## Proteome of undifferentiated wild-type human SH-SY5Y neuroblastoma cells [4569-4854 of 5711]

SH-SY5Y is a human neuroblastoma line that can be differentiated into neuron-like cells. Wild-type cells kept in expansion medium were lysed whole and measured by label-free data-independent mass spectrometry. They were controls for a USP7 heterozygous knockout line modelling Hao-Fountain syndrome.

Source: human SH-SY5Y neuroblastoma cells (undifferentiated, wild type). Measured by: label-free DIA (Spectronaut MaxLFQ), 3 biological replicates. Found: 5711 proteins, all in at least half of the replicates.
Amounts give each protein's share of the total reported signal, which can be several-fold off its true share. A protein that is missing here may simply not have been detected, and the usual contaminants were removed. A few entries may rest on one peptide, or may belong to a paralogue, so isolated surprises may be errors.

Gene	Accession	Protein	Abundance (ppm)
UQCR11	O14957	Cytochrome b-c1 complex subunit 10	2.4
TTC27	Q6P3X3	Tetratricopeptide repeat protein 27	2.4
TMEM201	Q5SNT2	Transmembrane protein 201	2.4
CCNH	P51946	Cyclin-H	2.4
ACSL4	O60488	Long-chain-fatty-acid--CoA ligase 4	2.4
TRAF2	Q12933	TNF receptor-associated factor 2	2.4
MYLK	Q15746	Myosin light chain kinase, smooth muscle	2.4
ETNK1	Q9HBU6	Ethanolamine kinase 1	2.4
H7C417	H7C417	readthrough, Mitochondrial fission process protein 1	2.4
CD63	P08962	CD63 antigen	2.4
KCTD1	Q719H9	BTB/POZ domain-containing protein KCTD1	2.4
TAF5	Q15542	Transcription initiation factor TFIID subunit 5	2.4
DSN1	Q9H410	Kinetochore-associated protein DSN1 homolog	2.4
HRAS	P01112	GTPase HRas	2.4
ZNF618	Q5T7W0	Zinc finger protein 618	2.4
PI4KB	Q9UBF8	Phosphatidylinositol 4-kinase beta	2.4
ARHGEF28	Q8N1W1	Rho guanine nucleotide exchange factor 28	2.4
DCTN6	O00399	Dynactin subunit 6	2.4
ST6GALNAC2	Q9UJ37	Alpha-N-acetylgalactosaminide alpha-2,6-sialyltransferase 2	2.4
TSR2	Q969E8	Pre-rRNA-processing protein TSR2 homolog	2.4
PCF11	O94913	Pre-mRNA cleavage complex 2 protein Pcf11	2.4
DNAJC12	Q9UKB3	DnaJ homolog subfamily C member 12	2.4
DTNA	A0A7P0T8G2	Isoform of Q9Y4J8, Dystrobrevin alpha	2.4
RBM7	Q9Y580	RNA-binding protein 7	2.4
RUSC1	Q9BVN2	AP-4 complex accessory subunit RUSC1	2.4
ANGEL2	Q5VTE6	Protein angel homolog 2	2.4
SPG21	Q9NZD8	Maspardin	2.4
TANC2	Q9HCD6	Protein TANC2	2.4
TRIM13	O60858	E3 ubiquitin-protein ligase TRIM13	2.4
DAP	P51397	Death-associated protein 1	2.3
CHMP2B	Q9UQN3	Charged multivesicular body protein 2b	2.3
LYRM4	Q9HD34	LYR motif-containing protein 4	2.3
GATC	O43716	Glutamyl-tRNA(Gln) amidotransferase subunit C, mitochondrial	2.3
TRAPPC6B	Q86SZ2	Trafficking protein particle complex subunit 6B	2.3
ATP2C1	P98194	Calcium-transporting ATPase type 2C member 1	2.3
DMAC2L	Q99766	ATP synthase subunit s, mitochondrial	2.3
RIOK1	Q9BRS2	Serine/threonine-protein kinase RIO1	2.3
AACS	Q86V21	Acetoacetyl-CoA synthetase	2.3
SMYD3	Q9H7B4	Histone-lysine N-methyltransferase SMYD3	2.3
IL19	Q9UHD0	Interleukin-19	2.3
YIF1A	O95070	Protein YIF1A	2.3
ASF1B	Q9NVP2	Histone chaperone ASF1B	2.3
NR2C2AP	Q86WQ0	Nuclear receptor 2C2-associated protein	2.3
IQGAP2	Q13576	Ras GTPase-activating-like protein IQGAP2	2.3
VPS26C	O14972	Vacuolar protein sorting-associated protein 26C	2.3
CUSTOS	Q96C57	Protein CUSTOS	2.3
COX8A	P10176	Cytochrome c oxidase subunit 8A, mitochondrial	2.3
GUSB	P08236	Beta-glucuronidase	2.3
CLN5	O75503	Bis(monoacylglycero)phosphate synthase CLN5	2.3
SP3	Q02447	Transcription factor Sp3	2.3
ELOVL1	Q9BW60	Very long chain fatty acid elongase 1	2.3
RPF1	Q9H9Y2	Ribosome production factor 1	2.3
YEATS4	O95619	YEATS domain-containing protein 4	2.3
TIMM10B	Q9Y5J6	Mitochondrial import inner membrane translocase subunit Tim10 B	2.3
DTX3	Q8N9I9	Probable E3 ubiquitin-protein ligase DTX3	2.3
CLCN7	P51798	H(+)/Cl(-) exchange transporter 7	2.3
WRAP53	Q9BUR4	Telomerase Cajal body protein 1	2.3
GHDC	Q8N2G8	GH3 domain-containing protein	2.3
B2M	P61769	Beta-2-microglobulin	2.3
ANKRD28	O15084	Serine/threonine-protein phosphatase 6 regulatory ankyrin repeat subunit A	2.3
ISCA1	Q9BUE6	Iron-sulfur cluster assembly 1 homolog, mitochondrial	2.3
ATAD3B	Q5T9A4	ATPase family AAA domain-containing protein 3B	2.3
SNIP1	Q8TAD8	Smad nuclear-interacting protein 1	2.3
MED20	Q9H944	Mediator of RNA polymerase II transcription subunit 20	2.3
MAFF	Q9ULX9	Transcription factor MafF	2.3
MBD2	Q9UBB5	Methyl-CpG-binding domain protein 2	2.3
DCAF8	Q5TAQ9	DDB1- and CUL4-associated factor 8	2.3
FARS2	O95363	Phenylalanine--tRNA ligase, mitochondrial	2.3
TMEM161A	Q9NX61	Transmembrane protein 161A	2.3
VCAN	P13611	Versican core protein	2.3
CRBN	Q96SW2	Protein cereblon	2.3
TMEM208	Q9BTX3	Transmembrane protein 208	2.2
TRAPPC10	P48553	Trafficking protein particle complex subunit 10	2.2
VARS2	A0A0A0MTG1	Isoform of Q5ST30, valine--tRNA ligase	2.2
HAUS1	Q96CS2	HAUS augmin-like complex subunit 1	2.2
HDAC8	Q9BY41	Histone deacetylase 8	2.2
ATPAF1	Q5TC12	ATP synthase mitochondrial F1 complex assembly factor 1	2.2
WDR6	Q9NNW5	tRNA (34-2'-O)-methyltransferase regulator WDR6	2.2
SH2B1	Q9NRF2	SH2B adapter protein 1	2.2
NAA40	Q86UY6	N-alpha-acetyltransferase 40	2.2
ZNF593	O00488	Zinc finger protein 593	2.2
IFT74	Q96LB3	Intraflagellar transport protein 74 homolog	2.2
GNPNAT1	Q96EK6	Glucosamine 6-phosphate N-acetyltransferase	2.2
PLA2G15	Q8NCC3	Lysosomal phospholipase A and acyltransferase	2.2
PI4KA	P42356	Phosphatidylinositol 4-kinase alpha	2.2
DDR2	Q16832	Discoidin domain-containing receptor 2	2.2
SELENOT	P62341	Thioredoxin reductase-like selenoprotein T	2.2
SPART	Q8N0X7	Spartin	2.2
TRAPPC2/TRAPPC2B	P0DI81	Trafficking protein particle complex subunit 2	2.2
FASTKD5	Q7L8L6	FAST kinase domain-containing protein 5, mitochondrial	2.2
ACTR1B	P42025	Beta-centractin	2.2
UNC5B	Q8IZJ1	Netrin receptor UNC5B	2.2
FSTL1	Q12841	Follistatin-related protein 1	2.2
CCDC180	Q9P1Z9	Coiled-coil domain-containing protein 180	2.2
TUBB4A	M0R042	Isoform of P04350, Tubulin beta chain	2.2
CHUK	O15111	Inhibitor of nuclear factor kappa-B kinase subunit alpha	2.2
NOM1	Q5C9Z4	Nucleolar MIF4G domain-containing protein 1	2.2
TBP	P20226	TATA-box-binding protein	2.2
TMEM160	Q9NX00	Transmembrane protein 160	2.2
PANX1	Q96RD7	Pannexin-1	2.2
RAB4B	P61018	Ras-related protein Rab-4B	2.2
BICD1	Q96G01	Protein bicaudal D homolog 1	2.2
SUPT20H	Q8NEM7	Transcription factor SPT20 homolog	2.2
SSH3	Q8TE77	Protein phosphatase Slingshot homolog 3	2.2
MSRB3	Q8IXL7	Methionine-R-sulfoxide reductase B3	2.2
C19orf25	Q9UFG5	UPF0449 protein C19orf25	2.2
MIF4GD	A9UHW6	MIF4G domain-containing protein	2.1
DAPK3	O43293	Death-associated protein kinase 3	2.1
ACBD6	Q9BR61	Acyl-CoA-binding domain-containing protein 6	2.1
MICAL2	O94851	[F-actin]-monooxygenase MICAL2	2.1
MED25	Q71SY5	Mediator of RNA polymerase II transcription subunit 25	2.1
PANK2	Q9BZ23	Pantothenate kinase 2, mitochondrial	2.1
TCF7L2	A0A0A0MTL7	Isoform of Q9NQB0, Transcription factor 7-like 2	2.1
GOLPH3	Q9H4A6	Golgi phosphoprotein 3	2.1
CYP7B1	O75881	Cytochrome P450 7B1	2.1
SVIL	O95425	Supervillin	2.1
SMARCD3	Q6STE5	SWI/SNF-related matrix-associated actin-dependent regulator of chromatin subfamily D member 3	2.1
PLEKHO2	Q8TD55	Pleckstrin homology domain-containing family O member 2	2.1
ARL6	Q9H0F7	ADP-ribosylation factor-like protein 6	2.1
RAB3D	O95716	Ras-related protein Rab-3D	2.1
ZEB1	P37275	Zinc finger E-box-binding homeobox 1	2.1
PLEKHA5	Q9HAU0	Pleckstrin homology domain-containing family A member 5	2.1
BCL2L12	Q9HB09	Bcl-2-like protein 12	2.1
YIPF4	Q9BSR8	Protein YIPF4	2.1
NOL4L	Q96MY1	Nucleolar protein 4-like	2.1
POFUT2	Q9Y2G5	GDP-fucose protein O-fucosyltransferase 2	2.1
MT-ND1	P03886	NADH-ubiquinone oxidoreductase chain 1	2.1
AMDHD2	Q9Y303	N-acetylglucosamine-6-phosphate deacetylase	2.1
CETN3	O15182	Centrin-3	2.1
SLC38A2	Q96QD8	Sodium-coupled neutral amino acid symporter 2	2.1
SLC1A4	P43007	Neutral amino acid transporter A	2.1
PEX11B	O96011	Peroxisomal membrane protein 11B	2.1
CCNDBP1	O95273	Cyclin-D1-binding protein 1	2.1
MFSD1	Q9H3U5	Lysosomal dipeptide transporter MFSD1	2.1
DSCAML1	Q8TD84	Cell adhesion molecule DSCAML1	2.1
NUDT3	O95989	Diphosphoinositol polyphosphate phosphohydrolase 1	2.1
UBE2D1/UBE2D4	P51668	Ubiquitin-conjugating enzyme E2 D1	2
PVR	P15151	Poliovirus receptor	2
SLC30A6	Q6NXT4	Zinc transporter 6	2
HAUS2	Q9NVX0	HAUS augmin-like complex subunit 2	2
AP1G2	O75843	AP-1 complex subunit gamma-like 2	2
C1orf50	Q9BV19	Uncharacterized protein C1orf50	2
RPS6KA1	Q15418	Ribosomal protein S6 kinase alpha-1	2
MRPL35	Q9NZE8	Large ribosomal subunit protein bL35m	2
TBC1D22A	Q8WUA7	TBC1 domain family member 22A	2
ATPAF2	Q8N5M1	ATP synthase mitochondrial F1 complex assembly factor 2	2
TRAFD1	O14545	TRAF-type zinc finger domain-containing protein 1	2
NME6	O75414	Nucleoside diphosphate kinase 6	2
C19orf47	Q8N9M1	Uncharacterized protein C19orf47	2
RHOBTB3	O94955	Rho-related BTB domain-containing protein 3	2
BEND3	Q5T5X7	BEN domain-containing protein 3	2
ACTR6	Q9GZN1	Actin-related protein 6	2
AMZ2	Q86W34	Archaemetzincin-2	2
GATA4	P43694	Transcription factor GATA-4	2
GOLPH3L	Q9H4A5	Golgi phosphoprotein 3-like	2
GGA2	Q9UJY4	ADP-ribosylation factor-binding protein GGA2	2
ODR4	Q5SWX8	Protein odr-4 homolog	2
PDCD2	Q16342	Programmed cell death protein 2	2
WDR91	A4D1P6	WD repeat-containing protein 91	2
DCAF16	Q9NXF7	DDB1- and CUL4-associated factor 16	2
SHANK2	Q9UPX8	SH3 and multiple ankyrin repeat domains protein 2	2
RBMS2	Q15434	RNA-binding motif, single-stranded-interacting protein 2	2
ARRB1	P49407	Beta-arrestin-1	2
CDR2L	Q86X02	Cerebellar degeneration-related protein 2-like	2
NSUN4	Q96CB9	5-cytosine rRNA methyltransferase NSUN4	2
TAGLN	Q01995	Transgelin	2
PTPN2	P17706	Tyrosine-protein phosphatase non-receptor type 2	2
ZWINT	O95229	Outer kinetochore KNL1 complex subunit ZWINT	2
PGS1	Q32NB8	CDP-diacylglycerol--glycerol-3-phosphate 3-phosphatidyltransferase, mitochondrial	2
FBXO28	Q9NVF7	F-box only protein 28	2
PIP4P1	Q86T03	Type 1 phosphatidylinositol 4,5-bisphosphate 4-phosphatase	2
SUOX	P51687	Sulfite oxidase, mitochondrial	2
PHF2	O75151	Lysine-specific demethylase PHF2	1.9
PSMC3IP	Q9P2W1	Homologous-pairing protein 2 homolog	1.9
BUB1B	O60566	Mitotic checkpoint serine/threonine-protein kinase BUB1 beta	1.9
HAUS4	Q9H6D7	HAUS augmin-like complex subunit 4	1.9
PPP3CC	P48454	Serine/threonine-protein phosphatase 2B catalytic subunit gamma isoform	1.9
TXNRD2	Q9NNW7	Thioredoxin reductase 2, mitochondrial	1.9
NAGA	P17050	Alpha-N-acetylgalactosaminidase	1.9
DNAJC1	Q96KC8	DnaJ homolog subfamily C member 1	1.9
OXSM	Q9NWU1	3-oxoacyl-[acyl-carrier-protein] synthase, mitochondrial	1.9
ZNF609	O15014	Zinc finger protein 609	1.9
NOPCHAP1	Q8N5I9	NOP protein chaperone 1	1.9
SEMA3C	Q99985	Semaphorin-3C	1.9
LRRC4B	Q9NT99	Leucine-rich repeat-containing protein 4B	1.9
NEK1	Q96PY6	Serine/threonine-protein kinase Nek1	1.9
PTPN13	Q12923	Tyrosine-protein phosphatase non-receptor type 13	1.9
SIN3B	O75182	Paired amphipathic helix protein Sin3b	1.9
PAM	P19021	Peptidyl-glycine alpha-amidating monooxygenase	1.9
AFAP1	Q8N556	Actin filament-associated protein 1	1.9
DMAC2	Q9NW81	Distal membrane-arm assembly complex protein 2	1.9
RAD51AP1	Q96B01	RAD51-associated protein 1	1.9
MED10	Q9BTT4	Mediator of RNA polymerase II transcription subunit 10	1.9
GOSR1	O95249	Golgi SNAP receptor complex member 1	1.9
CCS	O14618	Copper chaperone for superoxide dismutase	1.9
NEPRO	Q6NW34	Nucleolus and neural progenitor protein	1.9
EFNB3	Q15768	Ephrin-B3	1.9
SCG2	P13521	Secretogranin-2	1.9
PHF20L1	A0A0A0MQS0	Isoform of A8MW92, PHD finger protein 20-like protein 1	1.9
ACOX3	O15254	Peroxisomal acyl-coenzyme A oxidase 3	1.9
PHKG2	P15735	Phosphorylase b kinase gamma catalytic chain, liver/testis isoform	1.9
HPS6	Q86YV9	BLOC-2 complex member HPS6	1.9
UBE2Z	Q9H832	Ubiquitin-conjugating enzyme E2 Z	1.9
FAM118B	Q9BPY3	Protein FAM118B	1.9
TONSL	Q96HA7	Tonsoku-like protein	1.9
MINDY3	Q9H8M7	Ubiquitin carboxyl-terminal hydrolase MINDY-3	1.9
TMEM223	A0PJW6	Transmembrane protein 223	1.9
OGDHL	Q9ULD0	2-oxoglutarate dehydrogenase-like, mitochondrial	1.9
MCUR1	Q96AQ8	Mitochondrial calcium uniporter regulator 1	1.9
SMAD9	O15198	Mothers against decapentaplegic homolog 9	1.9
PTPRG	P23470	Receptor-type tyrosine-protein phosphatase gamma	1.8
SMAP	O00193	Small acidic protein	1.8
OXNAD1	Q96HP4	Oxidoreductase NAD-binding domain-containing protein 1	1.8
MECR	Q9BV79	Enoyl-[acyl-carrier-protein] reductase, mitochondrial	1.8
ROR2	Q01974	Tyrosine-protein kinase transmembrane receptor ROR2	1.8
TTC39C	Q8N584	Tetratricopeptide repeat protein 39C	1.8
STX16	O14662	Syntaxin-16	1.8
HLTF	Q14527	Helicase-like transcription factor	1.8
COX19	Q49B96	Cytochrome c oxidase assembly protein COX19	1.8
LMBR1L/LMBR1	Q6UX01	Protein LMBR1L	1.8
MAP3K20	Q9NYL2	Mitogen-activated protein kinase kinase kinase 20	1.8
PCGF2	P35227	Polycomb group RING finger protein 2	1.8
FAM169A	Q9Y6X4	Soluble lamin-associated protein of 75 kDa	1.8
GTF2H1	P32780	General transcription factor IIH subunit 1	1.8
RBM45	Q8IUH3	RNA-binding protein 45	1.8
CD200	P41217	OX-2 membrane glycoprotein	1.8
ING3	Q9NXR8	Inhibitor of growth protein 3	1.8
ZCCHC17	Q9NP64	Zinc finger CCHC domain-containing protein 17	1.8
PIKFYVE	Q9Y2I7	1-phosphatidylinositol 3-phosphate 5-kinase	1.8
SLC39A14	Q15043	Metal cation symporter ZIP14	1.8
BASP1	P80723	Brain acid soluble protein 1	1.8
CCDC134	Q9H6E4	Coiled-coil domain-containing protein 134	1.8
XIAP	P98170	E3 ubiquitin-protein ligase XIAP	1.8
LLPH	Q9BRT6	Protein LLP homolog	1.8
PPP2R5B	Q15173	Serine/threonine-protein phosphatase 2A 56 kDa regulatory subunit beta isoform	1.8
WASHC2A	Q641Q2	WASH complex subunit 2A	1.8
PLCH1	Q4KWH8	1-phosphatidylinositol 4,5-bisphosphate phosphodiesterase eta-1	1.8
KBTBD11	O94819	Kelch repeat and BTB domain-containing protein 11	1.8
NKIRAS2	Q9NYR9	NF-kappa-B inhibitor-interacting Ras-like protein 2	1.8
INTS2	Q9H0H0	Integrator complex subunit 2	1.8
STK11IP	Q8N1F8	Serine/threonine-protein kinase 11-interacting protein	1.8
TTL	Q8NG68	Tubulin--tyrosine ligase	1.8
ANAPC10	Q9UM13	Anaphase-promoting complex subunit 10	1.8
AURKB	Q96GD4	Aurora kinase B	1.8
ACE	P12821	Angiotensin-converting enzyme	1.8
URB2	Q14146	Unhealthy ribosome biogenesis protein 2 homolog	1.8
URGCP	Q8TCY9	Up-regulator of cell proliferation	1.8
SERPINB7	O75635	Serpin B7	1.8
BCL2L1	Q07817	Bcl-2-like protein 1	1.8
CD99L2	Q8TCZ2	CD99 antigen-like protein 2	1.8
ZNF511	Q8NB15	Zinc finger protein 511	1.8
SAP30	O75446	Histone deacetylase complex subunit SAP30	1.8
NAGLU	P54802	Alpha-N-acetylglucosaminidase	1.8
RANBP3L	D6RCM9	Isoform of Q86VV4, Ran-binding protein 3-like	1.7
CHML	P26374	Rab proteins geranylgeranyltransferase component A 2	1.7
NSRP1	Q9H0G5	Nuclear speckle splicing regulatory protein 1	1.7
HEATR3	Q7Z4Q2	HEAT repeat-containing protein 3	1.7
ARL6IP6	Q8N6S5	ADP-ribosylation factor-like protein 6-interacting protein 6	1.7
CXXC5	Q7LFL8	CXXC-type zinc finger protein 5	1.7
RSRC1	Q96IZ7	Serine/Arginine-related protein 53	1.7
ANKLE2	Q86XL3	Ankyrin repeat and LEM domain-containing protein 2	1.7
DYM	Q7RTS9	Dymeclin	1.7
CHURC1	Q8WUH1	Protein Churchill	1.7
GAREM1	Q9H706	GRB2-associated and regulator of MAPK protein 1	1.7
MEA1	Q16626	Male-enhanced antigen 1	1.7
TRIP4	Q15650	Activating signal cointegrator 1	1.7
TAB2	Q9NYJ8	TGF-beta-activated kinase 1 and MAP3K7-binding protein 2	1.7
RTN4IP1	Q8WWV3	NAD(P)H oxidoreductase RTN4IP1, mitochondrial	1.7
COQ3	Q9NZJ6	Ubiquinone biosynthesis O-methyltransferase, mitochondrial	1.7
CCM2	Q9BSQ5	Cerebral cavernous malformations 2 protein	1.7
NMT2	O60551	Glycylpeptide N-tetradecanoyltransferase 2	1.7
ITM2C	Q9NQX7	Integral membrane protein 2C	1.7
IGFBP3	P17936	Insulin-like growth factor-binding protein 3	1.7
DDX28	Q9NUL7	Probable ATP-dependent RNA helicase DDX28	1.7
TTK	P33981	Dual specificity protein kinase TTK	1.7
CNOT11	Q9UKZ1	CCR4-NOT transcription complex subunit 11	1.7
TCEAL4	Q96EI5	Transcription elongation factor A protein-like 4	1.7
ATP11A	P98196	Phospholipid-transporting ATPase IH	1.7
RNASEH1	O60930	Ribonuclease H1	1.7
ID1	P41134	DNA-binding protein inhibitor ID-1	1.7
GPC2	Q8N158	Glypican-2	1.7
MICU2	Q8IYU8	Calcium uptake protein 2, mitochondrial	1.7
TARBP2	Q15633	RISC-loading complex subunit TARBP2	1.7
UNC13D	Q70J99	Protein unc-13 homolog D	1.7
EFNB1	P98172	Ephrin-B1	1.7
MED27	Q6P2C8	Mediator of RNA polymerase II transcription subunit 27	1.7